**Synechococcus elongatus PCC 7942: SeOmp85 RGY-to-AAA mutant versus vector-only control**

SeOmp85 is the Omp85/BamA-family protein that folds and inserts beta-barrel proteins into the cyanobacterial outer membrane. In this strain the conserved RGY motif in its extracellular loop 6 was replaced by AAA, and whole cells grown in BG11 were compared with a strain carrying only the empty integration vector at neutral site 1.

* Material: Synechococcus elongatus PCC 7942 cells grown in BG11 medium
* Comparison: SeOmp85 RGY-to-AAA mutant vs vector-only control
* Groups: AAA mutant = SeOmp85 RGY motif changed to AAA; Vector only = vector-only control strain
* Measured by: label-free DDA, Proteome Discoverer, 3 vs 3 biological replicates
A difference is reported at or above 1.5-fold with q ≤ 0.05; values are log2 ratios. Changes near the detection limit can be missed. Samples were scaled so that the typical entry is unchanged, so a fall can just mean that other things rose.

Of 1149 proteins compared, 22 were higher and 10 lower in “AAA mutant” than in “Vector only”.

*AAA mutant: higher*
symbol	description	log2 fold change	q
Synpcc7942_0229	Uncharacterized protein	+5.7	6e-05
Synpcc7942_0516	C-terminal processing peptidase-2. Serine peptidase. MEROPS family S41A	+3.8	0.005
Synpcc7942_0585	PDZ/DHR/GLGF	+3.2	0.005
Synpcc7942_0528	Lipopolysaccharide biosynthesis proteins LPS	+2.7	0.02
Synpcc7942_0040	7,8-dihydroneopterin aldolase	+2.0	0.03
Synpcc7942_0562	DUF3531 domain-containing protein	+1.9	0.008
Synpcc7942_0553	Secretion protein HlyD	+1.9	0.008
Synpcc7942_1788	DUF3971 domain-containing protein	+1.7	0.05
Synpcc7942_0351	ABC transport system substrate-binding protein	+1.6	0.04
Synpcc7942_2139	Probable glutathione S-transferase	+1.5	0.03
glnA	Glutamine synthetase	+1.4	0.03
anL05	ANL05	+1.4	0.03
Synpcc7942_2241	DUF4349 domain-containing protein	+1.3	0.02
Synpcc7942_0561	TPR repeat	+1.3	0.02
Synpcc7942_0595	DUF2808 domain-containing protein	+1.3	0.008
Synpcc7942_1862	Tic22-like	+1.2	0.02
Synpcc7942_2355	Phasin family protein	+1.2	0.02
lpxC	UDP-3-O-acyl-N-acetylglucosamine deacetylase	+1.2	0.02
Synpcc7942_2294	Glycosyl transferase	+1.1	0.02
sek0027	SLH domain-containing protein	+0.9	0.02
Synpcc7942_1224	ABC-transporter membrane fusion protein	+0.7	0.03
groEL	Chaperonin GroEL	+0.6	0.04

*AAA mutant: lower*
gene	description	log2 fold change	q
menG	2-phytyl-1,4-naphtoquinone methyltransferase	-4.9	0.02
Synpcc7942_1607	Probable porin major outer membrane protein	-4.2	0.0003
rpoZ	DNA-directed RNA polymerase subunit omega	-3.5	0.01
Synpcc7942_1402	DZANK-type domain-containing protein	-1.9	0.007
nblR	Response regulator NblR	-1.7	0.008
Synpcc7942_1051	Phycocyanin linker protein 9K	-1.6	0.02
SEF0033	Uncharacterized protein SEF0033	-1.6	0.008
SED0021	Integral membrane protein-like	-0.9	0.04
Synpcc7942_1050	Phycobilisome rod linker polypeptide	-0.9	0.04
comB	Probable 2-phosphosulfolactate phosphatase	-0.7	0.04

Many raised proteins relate to the cell envelope: lipopolysaccharide biosynthesis enzymes such as LpxC and a glycosyl transferase, a C-terminal processing peptidase, HlyD-family membrane fusion proteins and an SLH-domain protein, while the probable porin Synpcc7942_1607 falls sharply, consistent with impaired outer-membrane protein assembly. Some differences, notably lower MenG, are also seen in a strain carrying FLAG-tagged but otherwise normal SeOmp85, so they may reflect the engineered allele rather than the RGY change itself.